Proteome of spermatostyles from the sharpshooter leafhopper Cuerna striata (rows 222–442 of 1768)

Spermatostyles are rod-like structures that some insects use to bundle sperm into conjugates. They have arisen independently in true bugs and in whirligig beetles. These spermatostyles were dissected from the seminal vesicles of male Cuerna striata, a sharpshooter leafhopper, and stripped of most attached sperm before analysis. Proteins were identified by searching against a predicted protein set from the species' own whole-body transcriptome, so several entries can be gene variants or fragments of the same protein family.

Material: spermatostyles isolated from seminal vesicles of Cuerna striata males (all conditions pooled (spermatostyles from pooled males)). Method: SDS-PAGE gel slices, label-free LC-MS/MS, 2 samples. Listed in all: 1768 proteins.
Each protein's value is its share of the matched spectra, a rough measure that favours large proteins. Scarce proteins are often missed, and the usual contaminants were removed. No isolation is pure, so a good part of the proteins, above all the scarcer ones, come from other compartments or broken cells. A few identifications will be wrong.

rank	gene	protein	abundance (ppm)
222	g.39272	Uncharacterized protein	1100
223	g.19874	Uncharacterized protein	1100
224	g.26807	Uncharacterized protein	1000
225	g.10035	Peptidyl-prolyl cis-trans isomerase	1000
226	g.21893	Calreticulin	1000
227	g.11809	Dynein regulatory complex protein 1	1000
228	g.35902	Uncharacterized protein	1000
229	g.32777	Probable enoyl-CoA hydratase, mitochondrial	1000
230	g.36444	1,4-alpha-glucan branching enzyme	1000
231	g.10004	Uncharacterized protein	1000
232	g.26355	Heat shock protein 83	1000
233	g.27395	NADH dehydrogenase [ubiquinone] 1 alpha subcomplex subunit 10, mitochondrial	1000
234	g.41109	Serpin domain-containing protein	1000
235	g.18196	Radial spoke head 1 homolog	990
236	g.17658	ADP/ATP translocase	990
237	g.37477	Aldehyde dehydrogenase domain-containing protein	990
238	g.33383	cysteine desulfurase	990
239	g.35887	Uncharacterized protein	980
240	g.22926	NADH-ubiquinone oxidoreductase 75 kDa subunit, mitochondrial	980
241	g.2178	ATP synthase subunit gamma	980
242	g.6984	Nucleoside diphosphate kinase	970
243	g.25370	Uncharacterized protein	960
244	g.23426	Uncharacterized protein	950
245	g.28514	Cytochrome c domain-containing protein	940
246	g.30617	Phosphoenolpyruvate carboxykinase	940
247	g.26513	Complex I-49kD	940
248	g.26704	Elongation factor 1-alpha	940
249	g.27570	protein disulfide-isomerase	940
250	g.26822	Uncharacterized protein	920
251	g.25622	Isopropylmalate dehydrogenase-like domain-containing protein	920
252	g.42566	E1 ubiquitin-activating enzyme	910
253	g.28734	LanC-like protein 2	910
254	g.39664	Uncharacterized protein	910
255	g.9439	Mitochondrial import receptor subunit TOM22 homolog	910
256	g.26810	Uncharacterized protein	910
257	g.38408	V-type proton ATPase subunit C	900
258	g.14412	Uncharacterized protein	900
259	g.32263	H(+)-transporting two-sector ATPase	900
260	g.30606	Tr-type G domain-containing protein	900
261	g.23177	Uncharacterized protein	890
262	g.27572	protein disulfide-isomerase	890
263	A0A1B6F8I1	thioredoxin-dependent peroxiredoxin	890
264	g.16131	Uncharacterized protein	890
265	g.39565	EF-hand domain-containing family member C2	880
266	g.13460	Uncharacterized protein	880
267	g.29779	Adenosylhomocysteinase	880
268	g.915	Cytochrome c oxidase subunit 5B, mitochondrial	880
269	g.39928	Transferrin-like domain-containing protein	860
270	g.19009	Peptidase M20 dimerisation domain-containing protein	860
271	g.31321	Succinate--CoA ligase	850
272	g.11372	Phosphatidylethanolamine-binding protein	850
273	g.24552	Transaldolase	850
274	g.20519	NADH dehydrogenase [ubiquinone] 1 beta subcomplex subunit 9	850
275	g.40490	Hemocyanin C-terminal domain-containing protein	840
276	g.43791	Vitellogenin domain-containing protein	840
277	g.37845	Uncharacterized protein	840
278	g.22161	Dynein heavy chain coiled coil stalk domain-containing protein	830
279	g.34570	CFA20 domain-containing protein	830
280	g.38654	Pyruvate dehydrogenase E1 component subunit beta	820
281	g.36314	acetyl-CoA C-acetyltransferase	820
282	g.16397	Uncharacterized protein	820
283	g.37655	Uncharacterized protein	810
284	g.15511	Uncharacterized protein	810
285	g.34300	3-hydroxyacyl-CoA dehydrogenase C-terminal domain-containing protein	810
286	g.39805	glutamate dehydrogenase	810
287	g.28025	Uncharacterized protein	810
288	g.14322	Uncharacterized protein	800
289	g.27062	V-type proton ATPase subunit H	800
290	g.39766	FAD-dependent oxidoreductase 2 FAD-binding domain-containing protein	800
291	g.16878	Cytosol aminopeptidase	800
292	g.17823	Cytochrome c oxidase subunit	800
293	g.27128	Rab GDP dissociation inhibitor	790
294	g.34408	Uncharacterized protein	780
295	g.10536	Transgelin	780
296	g.39569	DM10 domain-containing protein	780
297	g.39943	Transferrin-like domain-containing protein	770
298	g.26357	Coiled-coil domain-containing protein 39	770
299	g.18644	DM10 domain-containing protein	770
300	g.10496	Uncharacterized protein	770
301	g.21650	Cytochrome c domain-containing protein	770
302	g.33606	Peptidase A1 domain-containing protein	760
303	g.30877	FAD/NAD(P)-binding domain-containing protein	760
304	g.16029	Uncharacterized protein	760
305	g.18534	SCP domain-containing protein	750
306	g.30339	Coiled-coil domain-containing protein 40	750
307	g.13796	1-Cys peroxiredoxin	750
308	g.21967	Uncharacterized protein	750
309	g.34922	Serpin domain-containing protein	750
310	g.20796	14-3-3 protein epsilon	750
311	g.14345	Regucalcin	740
312	g.23214	Cilia- and flagella-associated protein 45	740
313	g.541	Uncharacterized protein	730
314	g.22834	Nitrilase and fragile histidine triad fusion protein NitFhit	730
315	g.17090	Rhodanese domain-containing protein	730
316	g.19534	Mitochondrial fission process protein 1	730
317	g.30319	DUF4773 domain-containing protein	720
318	g.23924	Uncharacterized protein	720
319	g.13647	Peptidase S1 domain-containing protein	720
320	g.36594	AAA+ ATPase domain-containing protein	710
321	g.25097	Pyruvate kinase C-terminal domain-containing protein	710
322	g.46380	Uncharacterized protein	710
323	g.15259	Proteasome subunit alpha type	710
324	g.23626	Inorganic pyrophosphatase	700
325	g.21840	Glyoxylate reductase/hydroxypyruvate reductase	700
326	g.39760	FAD-dependent oxidoreductase 2 FAD-binding domain-containing protein	700
327	g.39069	Annexin	700
328	g.38513	CHK kinase-like domain-containing protein	700
329	g.33073	Apyrase	700
330	g.31834	Peptidase M13 N-terminal domain-containing protein	690
331	g.13222	ADF-H domain-containing protein	690
332	g.23425	Uncharacterized protein	690
333	g.20942	Enoyl-[acyl-carrier-protein] reductase, mitochondrial	680
334	g.39930	Transferrin-like domain-containing protein	680
335	g.40565	Uncharacterized protein	680
336	g.37612	Dihydrolipoamide acetyltransferase component of pyruvate dehydrogenase complex	680
337	g.4466	NADH dehydrogenase [ubiquinone] 1 beta subcomplex subunit 3	670
338	g.14627	Proteasome subunit alpha type	670
339	g.33585	Uncharacterized protein	670
340	g.33079	Uncharacterized protein	670
341	g.12955	NADH dehydrogenase [ubiquinone] 1 alpha subcomplex subunit 6	670
342	g.19242	NADH dehydrogenase [ubiquinone] 1 alpha subcomplex subunit 9, mitochondrial	670
343	g.29071	Peroxiredoxin-5	670
344	g.31924	phosphoglycerate mutase (2,3-diphosphoglycerate-dependent)	670
345	g.38126	thioredoxin-dependent peroxiredoxin	670
346	g.11201	Proline dehydrogenase	660
347	g.16703	NADH dehydrogenase [ubiquinone] 1 beta subcomplex subunit 10	660
348	g.48481	Cilia-and flagella-associated protein 96	660
349	g.30881	Heat shock protein 60	650
350	g.14010	Uncharacterized protein	650
351	g.25766	thioredoxin-dependent peroxiredoxin	650
352	g.15525	Uncharacterized protein	650
353	g.24357	ATP citrate synthase	650
354	g.13270	Uncharacterized protein	650
355	g.26127	Peptidase M13 C-terminal domain-containing protein	640
356	g.35013	Superoxide dismutase copper/zinc binding domain-containing protein	640
357	g.26667	DM10 domain-containing protein	640
358	g.34296	enoyl-CoA hydratase	640
359	g.29713	PPIase cyclophilin-type domain-containing protein	640
360	g.19745	glutathione transferase	640
361	g.25649	Serine/threonine-protein phosphatase	630
362	g.24547	Tyrosinase copper-binding domain-containing protein	630
363	g.8105	Serine/threonine-protein phosphatase	630
364	g.19205	Translation elongation factor EFTu/EF1A C-terminal domain-containing protein	630
365	g.20930	Uncharacterized protein	620
366	g.25793	Cilia- and flagella-associated protein 206	620
367	g.3471	Tubulin beta chain	620
368	g.30905	ODAD1 central coiled coil region domain-containing protein	610
369	g.16068	Cytosol aminopeptidase domain-containing protein	610
370	g.27450	Uncharacterized protein	610
371	g.15575	Proteasome subunit alpha type	610
372	g.40478	Hemocyanin/hexamerin middle domain-containing protein	610
373	g.5564	Cytochrome c oxidase subunit	600
374	g.23977	glycerol-3-phosphate dehydrogenase (NAD(+))	600
375	g.16689	Anaphase-promoting complex subunit 4 WD40 domain-containing protein	600
376	g.26157	T-complex protein 1 subunit eta	590
377	g.29337	CLIC N-terminal domain-containing protein	590
378	g.35927	Uncharacterized protein	590
379	g.22082	RIB43A-like with coiled-coils protein 2	590
380	g.22117	Uncharacterized protein	590
381	g.25503	Uncharacterized protein	590
382	g.18038	Enkurin domain-containing protein	580
383	g.34573	Glucose-6-phosphate isomerase	580
384	g.31819	PPIase cyclophilin-type domain-containing protein	580
385	g.10884	Proteasome subunit alpha type	580
386	g.17538	Amino acid transporter transmembrane domain-containing protein	580
387	g.39757	FAD-dependent oxidoreductase 2 FAD-binding domain-containing protein	570
388	g.10893	Arginase	570
389	g.29147	Proteasome subunit beta	570
390	g.24038	Thioredoxin domain-containing protein	570
391	g.15288	Uncharacterized protein	570
392	g.29678	Uncharacterized protein	570
393	g.16497	T-complex protein 1 subunit alpha	570
394	g.25886	3-hydroxyacyl-CoA dehydrogenase	570
395	g.37648	RPGRIP1 C-terminal domain-containing protein	560
396	g.36271	Uncharacterized protein	560
397	g.14296	Peptidase M13 N-terminal domain-containing protein	560
398	g.25229	GH18 domain-containing protein	560
399	g.33904	VWFA domain-containing protein	560
400	g.20738	T-complex protein 1 subunit theta	560
401	g.40276	phosphoglucomutase (alpha-D-glucose-1,6-bisphosphate-dependent)	560
402	g.43135	aconitate hydratase	560
403	g.19467	Tetratricopeptide repeat protein 29	550
404	g.11956	T-complex protein 1 subunit beta	550
405	g.22451	RRM domain-containing protein	550
406	g.29255	Uncharacterized protein	550
407	g.13870	Profilin	550
408	g.38630	Serpin domain-containing protein	540
409	g.27266	T-complex protein 1 subunit delta	540
410	g.16260	NADH dehydrogenase [ubiquinone] flavoprotein 2, mitochondrial	540
411	g.39555	Succinyl-CoA:3-ketoacid-coenzyme A transferase	540
412	g.17933	Adenylate kinase 8	540
413	g.31973	ODAD1 central coiled coil region domain-containing protein	530
414	g.22826	Uncharacterized protein	530
415	g.14114	Pseudouridine-5'-phosphatase	530
416	g.10408	Cilia- and flagella-associated protein 43	530
417	g.16804	Letm1 RBD domain-containing protein	530
418	g.27318	Short-chain dehydrogenase	530
419	g.24037	Peptidyl-prolyl cis-trans isomerase	520
420	g.39325	Mitoferrin	520
421	g.12537	Cytochrome b-c1 complex subunit 7	520
422	g.31381	VOC domain-containing protein	520
423	g.11980	Peptidase S1 domain-containing protein	520
424	g.17934	Cytochrome b-c1 complex subunit Rieske, mitochondrial	520
425	g.16032	Uncharacterized protein	520
426	g.16211	Uncharacterized protein	520
427	g.42356	Probable hydroxyacid-oxoacid transhydrogenase, mitochondrial	520
428	g.33742	LIM zinc-binding domain-containing protein	520
429	g.38868	Cystatin domain-containing protein	520
430	g.8931	Uncharacterized protein	520
431	g.21915	AMP-dependent synthetase/ligase domain-containing protein	510
432	g.34699	Kinesin motor domain-containing protein	510
433	g.12404	Major facilitator superfamily (MFS) profile domain-containing protein	510
434	g.19935	Uncharacterized protein	510
435	g.10494	V-type proton ATPase subunit E	510
436	g.42324	Myosin tail domain-containing protein	510
437	g.34039	EF-hand domain-containing protein	510
438	g.11720	Proteasome subunit alpha type	510
439	g.19049	Proteasome subunit alpha type	510
440	g.21673	Peptidase M24 domain-containing protein	500
441	g.24198	DUF4771 domain-containing protein	500
442	g.27907	T-complex protein 1 subunit gamma	500